## APOA1 (Apolipoprotein A-I), Oryctolagus cuniculus

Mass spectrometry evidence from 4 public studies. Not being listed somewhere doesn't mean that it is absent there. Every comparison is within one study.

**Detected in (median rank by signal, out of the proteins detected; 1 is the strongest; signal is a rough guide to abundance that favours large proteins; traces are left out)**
- heart left ventricle — rank 180 of 4300 (1 study)
- liver — rank 300 of 1100 (1 study)
- liver (Oryctolagus cuniculus with Rabbit haemorrhagic disease virus) — rank 610 of 1200 (1 study)

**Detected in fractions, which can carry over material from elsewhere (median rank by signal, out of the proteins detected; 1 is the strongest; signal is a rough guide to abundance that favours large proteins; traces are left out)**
- blood serum, depleted of abundant proteins — rank 4 of 310 (1 study)
- blood serum, depleted of abundant proteins (Oryctolagus cuniculus with Schistosoma japonicum) — rank 5 of 280 (1 study)
- brain, extracellular vesicles — rank 420 of 1600 (1 study)

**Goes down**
- serum of New Zealand rabbits depleted of albumin and IgG; 6 weeks after Schistosoma japonicum infection vs before infection: 4.7x (n=3, technical repeats)